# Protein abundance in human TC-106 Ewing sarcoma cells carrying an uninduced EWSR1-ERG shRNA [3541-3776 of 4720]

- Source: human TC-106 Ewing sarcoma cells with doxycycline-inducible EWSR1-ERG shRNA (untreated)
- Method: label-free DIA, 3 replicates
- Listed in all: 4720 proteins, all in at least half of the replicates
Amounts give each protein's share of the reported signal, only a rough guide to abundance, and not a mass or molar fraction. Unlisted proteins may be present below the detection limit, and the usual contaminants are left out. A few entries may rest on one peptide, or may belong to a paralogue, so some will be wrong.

Rank,Gene name,Name,Share (ppm)
3541,GCSH,"Glycine cleavage system H protein, mitochondrial",11
3542,COG8,Conserved oligomeric Golgi complex subunit 8,11
3543,ATG7,Ubiquitin-like modifier-activating enzyme ATG7,11
3544,PAAF1,Proteasomal ATPase-associated factor 1,11
3545,CGGBP1,CGG triplet repeat-binding protein 1,11
3546,ALDH1B1,"Aldehyde dehydrogenase X, mitochondrial",11
3547,COX7A2L,"Cytochrome c oxidase subunit 7A2-like, mitochondrial",11
3548,DNAJC5,DnaJ homolog subfamily C member 5,11
3549,PARG,Poly(ADP-ribose) glycohydrolase,11
3550,UBQLN4,Ubiquilin-4,11
3551,MRPL48,Large ribosomal subunit protein mL48,11
3552,REEP6,Receptor expression-enhancing protein 6,11
3553,TAOK1,Serine/threonine-protein kinase TAO1,11
3554,POLG2,DNA polymerase subunit gamma-2,11
3555,PTRHD1,Putative peptidyl-tRNA hydrolase PTRHD1,11
3556,LSG1,Large subunit GTPase 1 homolog,11
3557,MCFD2,Multiple coagulation factor deficiency protein 2,11
3558,RBM20,RNA-binding protein 20,11
3559,TTI2,TELO2-interacting protein 2,11
3560,SHMT1,"Serine hydroxymethyltransferase, cytosolic",11
3561,TPBG,Trophoblast glycoprotein,11
3562,CLCN3,H(+)/Cl(-) exchange transporter 3,11
3563,CCDC158,Coiled-coil domain-containing protein 158,11
3564,SZT2,KICSTOR complex protein SZT2,11
3565,SMYD5,Protein-lysine N-trimethyltransferase SMYD5,11
3566,VKORC1L1,Vitamin K epoxide reductase complex subunit 1-like protein 1,11
3567,MFAP4,Microfibril-associated glycoprotein 4,11
3568,FAR1,Fatty acyl-CoA reductase 1,11
3569,SLC25A12,"Electrogenic aspartate/glutamate antiporter SLC25A12, mitochondrial",11
3570,SCLY,Selenocysteine lyase,11
3571,POLR1F,DNA-directed RNA polymerase I subunit RPA43,11
3572,INA,Alpha-internexin,11
3573,PEG3,Paternally-expressed gene 3 protein,11
3574,RBX1,E3 ubiquitin-protein ligase RBX1,11
3575,GSTZ1,Maleylacetoacetate isomerase,11
3576,COX6B1,Cytochrome c oxidase subunit 6B1,11
3577,AMPD3,AMP deaminase 3,11
3578,GLA,Alpha-galactosidase A,11
3579,AGPAT1,1-acyl-sn-glycerol-3-phosphate acyltransferase alpha,11
3580,TCF12,Transcription factor 12,11
3581,LSM6,U6 snRNA-associated Sm-like protein LSm6,11
3582,RPF1,Ribosome production factor 1,11
3583,EHD3,EH domain-containing protein 3,11
3584,TRABD,TraB domain-containing protein,11
3585,RAP2C,Ras-related protein Rap-2c,11
3586,CCDC22,Coiled-coil domain-containing protein 22,11
3587,AKAP17A,A-kinase anchor protein 17A,11
3588,HYPK,Huntingtin-interacting protein K,11
3589,ACOT8,Acyl-coenzyme A thioesterase 8,11
3590,DERL2,Derlin-2,11
3591,CDS2,Phosphatidate cytidylyltransferase 2,11
3592,KIF21B,Kinesin-like protein KIF21B,11
3593,EYA3,Protein phosphatase EYA3,11
3594,ATP6V0A2,V-type proton ATPase 116 kDa subunit a 2,11
3595,BRK1,Protein BRICK1,11
3596,MAGED1,Melanoma-associated antigen D1,11
3597,ARFGAP3,ADP-ribosylation factor GTPase-activating protein 3,11
3598,CADPS2,Calcium-dependent secretion activator 2,11
3599,SQSTM1,Sequestosome-1,10
3600,SAP30,Histone deacetylase complex subunit SAP30,10
3601,TUT4,Terminal uridylyltransferase 4,10
3602,CUSTOS,Protein CUSTOS,10
3603,MAP3K4,Mitogen-activated protein kinase kinase kinase 4,10
3604,ZC3H13,Zinc finger CCCH domain-containing protein 13,10
3605,P3H2,Prolyl 3-hydroxylase 2,10
3606,CHMP6,Charged multivesicular body protein 6,10
3607,INTS4,Integrator complex subunit 4,10
3608,DCAF8,DDB1- and CUL4-associated factor 8,10
3609,SNF8,Vacuolar-sorting protein SNF8,10
3610,ERI1,3'-5' exoribonuclease 1,10
3611,SGPL1,Sphingosine-1-phosphate lyase 1,10
3612,ZNHIT2,Zinc finger HIT domain-containing protein 2,10
3613,CRBN,Protein cereblon,10
3614,SDF2,Stromal cell-derived factor 2,10
3615,UBAC1,Ubiquitin-associated domain-containing protein 1,10
3616,RPS21,Small ribosomal subunit protein eS21,10
3617,PRKAR2B,cAMP-dependent protein kinase type II-beta regulatory subunit,10
3618,ERG28,Ergosterol biosynthetic protein 28 homolog,10
3619,MRPS6,Small ribosomal subunit protein bS6m,10
3620,TOPAZ1,Protein TOPAZ1,10
3621,WNK1,Serine/threonine-protein kinase WNK1,10
3622,PTGR1,Prostaglandin reductase 1,10
3623,MNAT1,CDK-activating kinase assembly factor MAT1,10
3624,PUDP,Pseudouridine-5'-phosphatase,10
3625,AAR2,Protein AAR2 homolog,10
3626,ACP2,Lysosomal acid phosphatase,10
3627,UBE2D2,Ubiquitin-conjugating enzyme E2 D2,10
3628,POLR2F,"DNA-directed RNA polymerases I, II, and III subunit RPABC2",10
3629,MFAP1,Microfibrillar-associated protein 1,10
3630,RRP8,Ribosomal RNA-processing protein 8,10
3631,PTPRK,Receptor-type tyrosine-protein phosphatase kappa,10
3632,IREB2,Iron-responsive element-binding protein 2,9.9
3633,SURF6,Surfeit locus protein 6,9.9
3634,EXOC5,Exocyst complex component 5,9.9
3635,CDK12,Cyclin-dependent kinase 12,9.9
3636,ATAD3B,ATPase family AAA domain-containing protein 3B,9.9
3637,IBA57,"Iron-sulfur cluster assembly factor IBA57, mitochondrial",9.9
3638,TMEM245,Transmembrane protein 245,9.9
3639,RBL1,Retinoblastoma-like protein 1,9.9
3640,MRPS21,Small ribosomal subunit protein bS21m,9.8
3641,CCNA2,Cyclin-A2,9.8
3642,H1-2,Histone H1.2,9.8
3643,PURA,Transcriptional activator protein Pur-alpha,9.7
3644,SLC7A8,Large neutral amino acids transporter small subunit 2,9.7
3645,FAM76A,Protein FAM76A,9.7
3646,NENF,Neudesin,9.7
3647,ECM1,Extracellular matrix protein 1,9.7
3648,C5orf22,UPF0489 protein C5orf22,9.7
3649,ZPR1,Zinc finger protein ZPR1,9.6
3650,RABAC1,Prenylated Rab acceptor protein 1,9.6
3651,GOPC,Golgi-associated PDZ and coiled-coil motif-containing protein,9.6
3652,MIX23,Protein MIX23,9.6
3653,G6PC3,Glucose-6-phosphatase 3,9.6
3654,TOR1B,Torsin-1B,9.6
3655,SV2A,Synaptic vesicle glycoprotein 2A,9.6
3656,HSF1,Heat shock factor protein 1,9.6
3657,ATPAF1,ATP synthase mitochondrial F1 complex assembly factor 1,9.6
3658,UBE2A,Ubiquitin-conjugating enzyme E2 A,9.6
3659,DDT,D-dopachrome decarboxylase,9.6
3660,NAA35,"N-alpha-acetyltransferase 35, NatC auxiliary subunit",9.5
3661,DBT,"Lipoamide acyltransferase component of branched-chain alpha-keto acid dehydrogenase complex, mitochondrial",9.5
3662,TPM2,Tropomyosin beta chain,9.5
3663,BCL11B,B-cell lymphoma/leukemia 11B,9.5
3664,PICALM,Phosphatidylinositol-binding clathrin assembly protein,9.5
3665,VAMP7,Vesicle-associated membrane protein 7,9.5
3666,FAM3C,Protein FAM3C,9.5
3667,ABRACL,Costars family protein ABRACL,9.4
3668,TMUB1,Transmembrane and ubiquitin-like domain-containing protein 1,9.4
3669,PURB,Transcriptional regulator protein Pur-beta,9.4
3670,TSPAN13,Tetraspanin-13,9.4
3671,RIDA,2-iminobutanoate/2-iminopropanoate deaminase,9.4
3672,FGL2,Fibroleukin,9.4
3673,RPP38,Ribonuclease P protein subunit p38,9.4
3674,MTA3,Metastasis-associated protein MTA3,9.4
3675,STK24,Serine/threonine-protein kinase 24,9.4
3676,CTDP1,RNA polymerase II subunit A C-terminal domain phosphatase,9.4
3677,ODF2,Outer dense fiber protein 2,9.4
3678,SSBP3,Single-stranded DNA-binding protein 3,9.3
3679,C1QTNF3,Complement C1q tumor necrosis factor-related protein 3,9.3
3680,C17orf75,Protein Njmu-R1,9.3
3681,RPIA,Ribose-5-phosphate isomerase,9.3
3682,CD151,CD151 antigen,9.3
3683,MYL3,Myosin light chain 3,9.3
3684,PDCD2,Programmed cell death protein 2,9.3
3685,DYNLT3,Dynein light chain Tctex-type 3,9.2
3686,INTS11,Integrator complex subunit 11,9.2
3687,CPNE4,Copine-4,9.2
3688,COX7C,"Cytochrome c oxidase subunit 7C, mitochondrial",9.1
3689,NEK10,Serine/threonine-protein kinase Nek10,9.1
3690,NDUFB1,NADH dehydrogenase [ubiquinone] 1 beta subcomplex subunit 1,9.1
3691,NCBP2AS2,Protein NCBP2AS2,9.1
3692,CARMIL2,"Capping protein, Arp2/3 and myosin-I linker protein 2",9.1
3693,WRNIP1,ATPase WRNIP1,9.1
3694,DCUN1D1,DCN1-like protein 1,9.1
3695,SNCA,Alpha-synuclein,9.1
3696,MT-ND4,NADH-ubiquinone oxidoreductase chain 4,9.1
3697,NFYA,Nuclear transcription factor Y subunit alpha,9
3698,ZBTB34,Zinc finger and BTB domain-containing protein 34,9
3699,TOR1A,Torsin-1A,9
3700,HECW2,E3 ubiquitin-protein ligase HECW2,9
3701,TUBG1,Tubulin gamma-1 chain,9
3702,HLA-F,"HLA class I histocompatibility antigen, alpha chain F",9
3703,TMEM230,Transmembrane protein 230,9
3704,PRTFDC1,Phosphoribosyltransferase domain-containing protein 1,9
3705,COA3,"Cytochrome c oxidase assembly factor 3 homolog, mitochondrial",9
3706,RAB3D,Ras-related protein Rab-3D,9
3707,SLC12A9,Solute carrier family 12 member 9,9
3708,BCR,Breakpoint cluster region protein,8.9
3709,CYFIP2,Cytoplasmic FMR1-interacting protein 2,8.9
3710,ERCC2,General transcription and DNA repair factor IIH helicase subunit XPD,8.9
3711,UQCRH,"Cytochrome b-c1 complex subunit 6, mitochondrial",8.9
3712,FAM50A,Protein FAM50A,8.9
3713,NSD2,Histone-lysine N-methyltransferase NSD2,8.9
3714,POSTN,Periostin,8.8
3715,STXBP4,Syntaxin-binding protein 4,8.8
3716,ARHGEF18,Rho guanine nucleotide exchange factor 18,8.8
3717,GOLGA3,Golgin subfamily A member 3,8.8
3718,FLYWCH2,FLYWCH family member 2,8.8
3719,CENPE,Centromere-associated protein E,8.8
3720,MAGT1,Dolichyl-diphosphooligosaccharide--protein glycosyltransferase subunit MAGT1,8.8
3721,ZC3H8,Zinc finger CCCH domain-containing protein 8,8.7
3722,PHKA1,"Phosphorylase b kinase regulatory subunit alpha, skeletal muscle isoform",8.7
3723,RAB8B,Ras-related protein Rab-8B,8.7
3724,ASCC2,Activating signal cointegrator 1 complex subunit 2,8.7
3725,RETREG3,Reticulophagy regulator 3,8.7
3726,RIPK1,Receptor-interacting serine/threonine-protein kinase 1,8.7
3727,ABCC4,ATP-binding cassette sub-family C member 4,8.7
3728,HMBS,Porphobilinogen deaminase,8.6
3729,ZNF593,Zinc finger protein 593,8.6
3730,SIRT1,NAD-dependent protein deacetylase sirtuin-1,8.6
3731,FAM133B,Protein FAM133B,8.6
3732,ECSIT,"Evolutionarily conserved signaling intermediate in Toll pathway, mitochondrial",8.6
3733,TMEM167A,Protein kish-A,8.6
3734,MSRA,Mitochondrial peptide methionine sulfoxide reductase,8.6
3735,COQ9,"Ubiquinone biosynthesis protein COQ9, mitochondrial",8.6
3736,CWC22,Pre-mRNA-splicing factor CWC22 homolog,8.6
3737,LAMTOR4,Ragulator complex protein LAMTOR4,8.5
3738,CD46,Membrane cofactor protein,8.5
3739,FLRT2,Leucine-rich repeat transmembrane protein FLRT2,8.5
3740,ARHGAP4,Rho GTPase-activating protein 4,8.5
3741,MTMR2,"Phosphatidylinositol-3,5-bisphosphate 3-phosphatase MTMR2",8.5
3742,EVPL,Envoplakin,8.5
3743,VPS33A,Vacuolar protein sorting-associated protein 33A,8.5
3744,THADA,tRNA (32-2'-O)-methyltransferase regulator THADA,8.5
3745,MAEA,E3 ubiquitin-protein transferase MAEA,8.4
3746,ORC4,Origin recognition complex subunit 4,8.4
3747,VCPIP1,Deubiquitinating protein VCPIP1,8.4
3748,POLR3D,DNA-directed RNA polymerase III subunit RPC4,8.4
3749,USP3,Ubiquitin carboxyl-terminal hydrolase 3,8.4
3750,ARL2BP,ADP-ribosylation factor-like protein 2-binding protein,8.4
3751,RALB,Ras-related protein Ral-B,8.4
3752,ABCC1,Multidrug resistance-associated protein 1,8.4
3753,GTF2E1,General transcription factor IIE subunit 1,8.4
3754,TSSK4,Testis-specific serine/threonine-protein kinase 4,8.4
3755,BPIFA2,BPI fold-containing family A member 2,8.4
3756,MRPS14,Small ribosomal subunit protein uS14m,8.4
3757,GPN1,GPN-loop GTPase 1,8.4
3758,BRI3BP,BRI3-binding protein,8.3
3759,BABAM2,BRISC and BRCA1-A complex member 2,8.3
3760,HMGCR,3-hydroxy-3-methylglutaryl-coenzyme A reductase,8.3
3761,MORF4L2,Mortality factor 4-like protein 2,8.3
3762,SRPK2,SRSF protein kinase 2,8.3
3763,FTH1,Ferritin heavy chain,8.3
3764,LAMTOR3,Ragulator complex protein LAMTOR3,8.3
3765,ALKAL2,ALK and LTK ligand 2,8.3
3766,SPIN1,Spindlin-1,8.3
3767,EIF2AK4,eIF-2-alpha kinase GCN2,8.3
3768,ABRAXAS2,BRISC complex subunit Abraxas 2,8.3
3769,PKN1,Serine/threonine-protein kinase N1,8.3
3770,CIAO2A,Cytosolic iron-sulfur assembly component 2A,8.2
3771,VPS11,Vacuolar protein sorting-associated protein 11 homolog,8.2
3772,ERI3,ERI1 exoribonuclease 3,8.2
3773,BAIAP2,BAR/IMD domain-containing adapter protein 2,8.2
3774,TPRKB,EKC/KEOPS complex subunit TPRKB,8.2
3775,YIPF5,Protein YIPF5,8.2
3776,CWF19L2,CWF19-like protein 2,8.2